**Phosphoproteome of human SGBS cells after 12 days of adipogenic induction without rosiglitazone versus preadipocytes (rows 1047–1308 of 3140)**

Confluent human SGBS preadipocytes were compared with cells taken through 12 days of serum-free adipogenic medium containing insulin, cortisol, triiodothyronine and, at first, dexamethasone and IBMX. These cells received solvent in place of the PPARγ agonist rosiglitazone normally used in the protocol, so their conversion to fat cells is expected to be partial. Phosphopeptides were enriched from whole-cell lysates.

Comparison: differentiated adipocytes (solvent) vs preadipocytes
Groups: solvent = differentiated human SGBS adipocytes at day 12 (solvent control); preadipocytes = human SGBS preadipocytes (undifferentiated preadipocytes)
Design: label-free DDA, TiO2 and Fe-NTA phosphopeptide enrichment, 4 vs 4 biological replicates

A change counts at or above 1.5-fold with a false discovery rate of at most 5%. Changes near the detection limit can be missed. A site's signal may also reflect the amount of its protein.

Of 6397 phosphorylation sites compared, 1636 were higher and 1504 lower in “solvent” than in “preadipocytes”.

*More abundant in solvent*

| symbol | site | accession | fold change |
| --- | --- | --- | --- |
| ERBIN | T485 | Q96RT1 | 5.9-fold |
| RALBP1 | S62 | Q15311 | 5.8-fold |
| SLC38A10 | S802 | Q9HBR0 | 5.8-fold |
| MVD | S96 | P53602 | 5.7-fold |
| MAP1B | T1853 | P46821 | 5.7-fold |
| CHP1 | T7 | Q99653 | 5.7-fold |
| RETREG3 | T307 and/or S313 | Q86VR2 | 5.7-fold |
| PLCD1 | S460 | P51178 | 5.6-fold |
| MTCL1 | S549 | Q9Y4B5 | 5.6-fold |
| OSBP | S345 | P22059 | 5.6-fold |
| OSBPL10 | S510 | Q9BXB5 | 5.6-fold |
| ESYT2 | S761 | A0FGR8 | 5.6-fold |
| LTBP1 | S1414 | Q14766 | 5.6-fold |
| RRAS2 | T190 | P62070 | 5.6-fold |
| SLC16A1 | S467 | P53985 | 5.6-fold |
| SAMHD1 | S33 | Q9Y3Z3 | 5.5-fold |
| CLN3 | S12 | Q13286 | 5.5-fold |
| SH3PXD2B | S491 | A1X283 | 5.5-fold |
| IRS1 | S1100 | P35568 | 5.5-fold |
| VPS13C | S872 | Q709C8 | 5.5-fold |
| MAPK13 | Y129 and/or Y132 | O15264 | 5.5-fold |
| ACTB | S234 | P60709 | 5.5-fold |
| AKAP12 | S598 | Q02952 | 5.5-fold |
| MAP7D3 | S183 | Q8IWC1 | 5.4-fold |
| BCLAF1 | S264 | Q9NYF8 | 5.4-fold |
| MAP1B | T1932 | P46821 | 5.4-fold |
| ATP2B1 | T1165 | P20020 | 5.4-fold |
| PPFIA1 | S668 | Q13136 | 5.4-fold |
| EPB41L1 | S443 | Q9H4G0 | 5.4-fold |
| PACS1 | S528 | Q6VY07 | 5.4-fold |
| CCDC8 | S142 and/or S146 | Q9H0W5 | 5.3-fold |
| IRS1 | S330 | P35568 | 5.3-fold |
| SCARF2 | S698 | Q96GP6 | 5.3-fold |
| FBLN2 | S415 | P98095 | 5.3-fold |
| EPB41L2 | S57 | O43491 | 5.3-fold |
| NAV1 | S296 | Q8NEY1 | 5.3-fold |
| CARMIL1 | S1331 | Q5VZK9 | 5.2-fold |
| NIBAN1 | S579 | Q9BZQ8 | 5.2-fold |
| DIDO1 | T1733 | Q9BTC0 | 5.2-fold |
| AHNAK | S1042 | Q09666 | 5.2-fold |
| TNKS1BP1 | S1689 | Q9C0C2 | 5.2-fold |
| TBC1D5 | S522 | Q92609 | 5.2-fold |
| VPS13C | T863 | Q709C8 | 5.2-fold |
| ABCC1 | S930 | P33527 | 5.2-fold |
| NF1 | S876 | P21359 | 5.2-fold |
| AKAP12 | S1395 | Q02952 | 5.2-fold |
| EPB41L1 | S784 | Q9H4G0 | 5.2-fold |
| TNFAIP8 | S3 | O95379 | 5.2-fold |
| SCAF1 | S872 | Q9H7N4 | 5.1-fold |
| SCRIB | S504 | Q14160 | 5.1-fold |
| SPTBN1 | T2320 | Q01082 | 5.1-fold |
| TBC1D9B | S435 | Q66K14 | 5.1-fold |
| IRS1 | S315 and/or S323 | P35568 | 5.1-fold |
| TMSB10 | T28 | P63313 | 5.1-fold |
| TNK2 | T517 | Q07912 | 5.1-fold |
| BCAR3 | S317 | O75815 | 5-fold |
| EPB41L2 | S39 | O43491 | 5-fold |
| IRS1 | T351 | P35568 | 5-fold |
| ARAF | S257 | P10398 | 5-fold |
| ZFP36L2 | S57 | P47974 | 5-fold |
| LYSMD3 | S55 | Q7Z3D4 | 5-fold |
| SH3BP5L | S350 | Q7L8J4 | 5-fold |
| EPB41L2 | T600 | O43491 | 4.9-fold |
| VPS13A | S833 | Q96RL7 | 4.9-fold |
| SORBS1 | S465 | Q9BX66 | 4.9-fold |
| SRRM1 | S717 | Q8IYB3 | 4.9-fold |
| TMEM94 | S445 | Q12767 | 4.9-fold |
| GSK3B | T390 | P49841 | 4.9-fold |
| COBLL1 | T275 | Q53SF7 | 4.8-fold |
| ESYT2 | S691 | A0FGR8 | 4.8-fold |
| NOP56 | S511 | O00567 | 4.8-fold |
| TNKS1BP1 | S1405 | Q9C0C2 | 4.8-fold |
| BCAS3 | S480 | Q9H6U6 | 4.8-fold |
| ARAF | T253 | P10398 | 4.8-fold |
| TOP2B | S1550 | Q02880 | 4.8-fold |
| EPB41L1 | S639 | Q9H4G0 | 4.8-fold |
| ESYT2 | S755 | A0FGR8 | 4.8-fold |
| ESYT2 | S693 | A0FGR8 | 4.7-fold |
| TMSB10 | T23 | P63313 | 4.7-fold |
| EPB41L2 | S598 | O43491 | 4.7-fold |
| IRS1 | S1145 | P35568 | 4.7-fold |
| ZDHHC5 | S554 | Q9C0B5 | 4.7-fold |
| MAP1B | T908 | P46821 | 4.7-fold |
| PPFIBP1 | S37 | Q86W92 | 4.7-fold |
| THOC2 | S1516 | Q8NI27 | 4.7-fold |
| MAP1B | S1258 | P46821 | 4.7-fold |
| ADGRL2 | S1430 and/or Y1433 | O95490 | 4.6-fold |
| ATP2B1 | S1155 | P20020 | 4.6-fold |
| MTMR3 | S613 | Q13615 | 4.6-fold |
| MAP1B | S1653 | P46821 | 4.6-fold |
| GOLIM4 | S364 | O00461 | 4.6-fold |
| GNG12 | S41 | Q9UBI6 | 4.6-fold |
| GAPVD1 | S466 | Q14C86 | 4.6-fold |
| PRKD1 | S237 | Q15139 | 4.6-fold |
| DST | S7510 | Q03001 | 4.6-fold |
| MAP1B | T1811 | P46821 | 4.6-fold |
| PHLDB1 | T516 | Q86UU1 | 4.6-fold |
| SCRIB | S502 | Q14160 | 4.6-fold |
| DIP2C | S89 | Q9Y2E4 | 4.5-fold |
| EML4 | T899 | Q9HC35 | 4.5-fold |
| ACTB | S235 | P60709 | 4.5-fold |
| TNS3 | S776 | Q68CZ2 | 4.5-fold |
| ACACA | S29 | Q13085 | 4.5-fold |
| ANK2 | S3833 | Q01484 | 4.5-fold |

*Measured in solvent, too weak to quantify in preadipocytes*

| gene | residue | accession | replicates detected |
| --- | --- | --- | --- |
| DOCK2 | S1319 | Q92608 | 4/4 |
| SH3D19 | S762 | Q5HYK7 | 4/4 |
| SORBS1 | S350 | Q9BX66 | 4/4 |
| SH3BP1 | S175 | Q9Y3L3 | 4/4 |
| TENM4 | S113 | Q6N022 | 4/4 |
| AHNAK | S5397 | Q09666 | 4/4 |
| ITPRID2 | S1063 | P28290 | 4/4 |
| NSMCE2 | S223 | Q96MF7 | 4/4 |
| ACACB | S192 | O00763 | 4/4 |
| ACACB | S195 | O00763 | 4/4 |
| AHNAK | S106 | Q09666 | 4/4 |
| RAPH1 | S980 | Q70E73 | 4/4 |
| SNX9 | T138 | Q9Y5X1 | 4/4 |
| SRRM2 | S1064 | Q9UQ35 | 4/4 |
| CPSF6 | S513 | Q16630 | 4/4 |
| FOXO1 | S329 | Q12778 | 4/4 |
| ROR2 | S449 | Q01974 | 4/4 |
| ARHGAP35 | S985 | Q9NRY4 | 4/4 |
| HBS1L | S33 | Q9Y450 | 4/4 |
| NRG1 | S421 | Q02297 | 4/4 |
| WDR4 | S391 | P57081 | 4/4 |
| LYN | T504 | P07948 | 4/4 |
| DENND2B | T364 and/or S368 | P78524 | 4/4 |
| TTLL12 | T20 | Q14166 | 4/4 |
| LPIN1 | T175 | Q14693 | 4/4 |
| PCDH9 | S932 | Q9HC56 | 4/4 |
| SLC4A4 | S65 and/or S68 | Q9Y6R1 | 4/4 |
| TICAM2 | T25 and/or S26 | Q86XR7 | 4/4 |
| HBS1L | S25 | Q9Y450 | 4/4 |
| JCAD | S331 | Q9P266 | 4/4 |
| DPY19L4 | T391 | Q7Z388 | 4/4 |
| RGCC | S89 | Q9H4X1 | 4/4 |
| PRKD1 | S548 | Q15139 | 4/4 |
| HDAC5 | S498 | Q9UQL6 | 4/4 |
| DCAF1 | S255 | Q9Y4B6 | 4/4 |
| TMPO | S306 | P42167 | 4/4 |
| STAG2 | T9 and/or S17 and/or S23 | Q8N3U4 | 4/4 |
| CARMIL1 | S1360 | Q5VZK9 | 4/4 |
| TRPV2 | S751 | Q9Y5S1 | 4/4 |
| ZC3H13 | S318 | Q5T200 | 4/4 |
| TENM4 | T23 | Q6N022 | 4/4 |
| TPI1 | T28 | P60174 | 4/4 |
| WIPI2 | S388 | Q9Y4P8 | 4/4 |
| SLC39A1 | S137 and/or S140 | Q9NY26 | 4/4 |
| LEMD3 | S144 | Q9Y2U8 | 4/4 |

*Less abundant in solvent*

| gene name | residue | accession | fold change |
| --- | --- | --- | --- |
| CUL4A | S10 | Q13619 | 8.9-fold |
| YAP1 | S138 | P46937 | 8.9-fold |
| TGFB1I1 | S164 | O43294 | 8.9-fold |
| CCDC9 | S202 | Q9Y3X0 | 8.8-fold |
| CEP170 | S472 | Q5SW79 | 8.8-fold |
| CHRAC1 | S124 | Q9NRG0 | 8.8-fold |
| ELAC2 | S199 | Q9BQ52 | 8.7-fold |
| PRPF38A | S193 and/or S194 | Q8NAV1 | 8.7-fold |
| C2CD5 | S295 | Q86YS7 | 8.7-fold |
| SYNPO2 | S930 | Q9UMS6 | 8.6-fold |
| TBC1D15 | S71 | Q8TC07 | 8.5-fold |
| PRKAR1B | S75 | P31321 | 8.5-fold |
| SON | S2009 and/or S2011 and/or S2013 | P18583 | 8.5-fold |
| STK11IP | S761 | Q8N1F8 | 8.5-fold |
| LUZP1 | S570 | Q86V48 | 8.4-fold |
| NELFE | S115 | P18615 | 8.4-fold |
| PDLIM2 | S129 | Q96JY6 | 8.4-fold |
| MPHOSPH8 | T84 | Q99549 | 8.3-fold |
| TPR | T2137 | P12270 | 8.3-fold |
| MAP1B | S2271 | P46821 | 8.3-fold |
| HSP90AB1 | S226 | P08238 | 8.2-fold |
| BORCS6 | T196 | Q96GS4 | 8.2-fold |
| PDLIM4 | S116 | P50479 | 8.2-fold |
| LIMCH1 | S493 | Q9UPQ0 | 8.1-fold |
| NUCKS1 | S113 | Q9H1E3 | 8.1-fold |
| PLEC | S4618 | Q15149 | 8-fold |
| RAVER1 | T463 | Q8IY67 | 8-fold |
| MTRES1 | S110 | Q9P0P8 | 8-fold |
| NHERF1 | S290 | O14745 | 8-fold |
| PRP4K | Y849 | Q13523 | 8-fold |
| HMGN1 | S86 | P05114 | 7.9-fold |
| SRSF1 | S201 | Q07955 | 7.9-fold |
| TCF3 | S379 | P15923 | 7.9-fold |
| UBE2O | S515 | Q9C0C9 | 7.9-fold |
| TBC1D15 | S70 | Q8TC07 | 7.8-fold |
| FRMD6 | S542 | Q96NE9 | 7.8-fold |
| FLNB | S1505 | O75369 | 7.7-fold |
| SLIRP | S102 | Q9GZT3 | 7.7-fold |
| CDC42EP1 | S143 | Q00587 | 7.7-fold |
| GREM1 | S44 | O60565 | 7.7-fold |
| GAPDH | S83 | P04406 | 7.7-fold |
| DPYSL3 | T509 | Q14195 | 7.7-fold |
| AKT1S1 | S212 | Q96B36 | 7.6-fold |
| AFDN | S1182 | P55196 | 7.5-fold |
| SRRM2 | S1099 | Q9UQ35 | 7.5-fold |
| DTD1 | S205 | Q8TEA8 | 7.4-fold |
| SGTB | S297 | Q96EQ0 | 7.4-fold |
| RIC1 | S1037 | Q4ADV7 | 7.4-fold |
| GAS2L1 | S490 | Q99501 | 7.4-fold |
| ABLIM3 | S373 | O94929 | 7.4-fold |
| CHAMP1 | S459 | Q96JM3 | 7.4-fold |
| JCAD | S757 | Q9P266 | 7.4-fold |
| SRRM1 | T872 | Q8IYB3 | 7.3-fold |
| ALDOA | S36 | P04075 | 7.3-fold |
| ARHGAP31 | S387 and/or S388 | Q2M1Z3 | 7.3-fold |
| MARCKS | S101 | P29966 | 7.3-fold |
| UBAP2L | S609 | Q14157 | 7.3-fold |
| FLNA | S1835 | P21333 | 7.3-fold |
| MMTAG2 | T215 and/or S220 | Q9BU76 | 7.2-fold |
| YAP1 | S127 | P46937 | 7.2-fold |
| NSFL1C | S114 | Q9UNZ2 | 7.2-fold |
| ANKZF1 | S361 | Q9H8Y5 | 7.2-fold |
| HTATSF1 | S616 | O43719 | 7.2-fold |
| FOXK1 | S213 | P85037 | 7.2-fold |
| PALLD | S1104 | Q8WX93 | 7.1-fold |
| CDK17 | S180 | Q00537 | 7.1-fold |
| SRRM1 | T778 | Q8IYB3 | 7.1-fold |
| BCL9L | S21 | Q86UU0 | 7.1-fold |
| BAIAP2L1 | S331 | Q9UHR4 | 7-fold |
| GREM1 | S77 | O60565 | 7-fold |
| HTATSF1 | S676 | O43719 | 7-fold |
| IRF2BPL | S215 | Q9H1B7 | 7-fold |
| TRA2B | S83 and/or S85 and/or S87 | P62995 | 7-fold |
| ANXA2 | S18 | P07355 | 6.9-fold |
| SRRM2 | S950 | Q9UQ35 | 6.9-fold |
| SAMD4A | S168 | Q9UPU9 | 6.9-fold |
| BCAR3 | S290 | O75815 | 6.8-fold |
| PPP1R12A | S910 | O14974 | 6.8-fold |
| ANXA2 | S22 | P07355 | 6.8-fold |
| THRAP3 | S315 | Q9Y2W1 | 6.8-fold |
| AHNAK | T490 | Q09666 | 6.7-fold |
| FOSL2 | S200 | P15408 | 6.7-fold |
| OSTF1 | S202 | Q92882 | 6.7-fold |
| SGTB | S295 | Q96EQ0 | 6.7-fold |
| SBF1 | S1281 and/or S1285 and/or S1288 | O95248 | 6.7-fold |
| JCAD | S983 | Q9P266 | 6.6-fold |
| PCNP | T139 | Q8WW12 | 6.6-fold |
| ILF3 | S382 | Q12906 | 6.6-fold |
| SRSF2 | S206 | Q01130 | 6.5-fold |
| LARP4 | T595 | Q71RC2 | 6.5-fold |
| CHAMP1 | S282 | Q96JM3 | 6.5-fold |
| TNKS1BP1 | S1476 | Q9C0C2 | 6.5-fold |
| RBM12B | S638 | Q8IXT5 | 6.5-fold |
| SRRM1 | S874 | Q8IYB3 | 6.4-fold |
| MARCKS | S26 | P29966 | 6.4-fold |
| NOL8 | S365 | Q76FK4 | 6.4-fold |
| ANXA2 | T19 | P07355 | 6.4-fold |
| PRKCA | S226 | P17252 | 6.4-fold |
| HIC1 | S237 | Q14526 | 6.3-fold |
| DEK | S32 | P35659 | 6.3-fold |
| RUSC2 | S536 | Q8N2Y8 | 6.3-fold |
| LIMCH1 | S192 | Q9UPQ0 | 6.2-fold |
| CTTN | S417 | Q14247 | 6.2-fold |
| MAP4K4 | S900 | O95819 | 6.2-fold |

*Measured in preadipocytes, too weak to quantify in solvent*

| gene | residue | accession | replicates detected |
| --- | --- | --- | --- |
| GORASP2 | T222 | Q9H8Y8 | 4/4 |
| CDK11B | T595 | P21127 | 4/4 |
| RB1CC1 | S647 | Q8TDY2 | 4/4 |
| LMNA | S404 | P02545 | 4/4 |
| GOLGA4 | S71 | Q13439 | 4/4 |
| FOSL2 | S19 | P15408 | 4/4 |
| BICC1 | S633 | Q9H694 | 4/4 |
| UBE2E3 | S12 | Q969T4 | 4/4 |
| NASP | S451 | P49321 | 4/4 |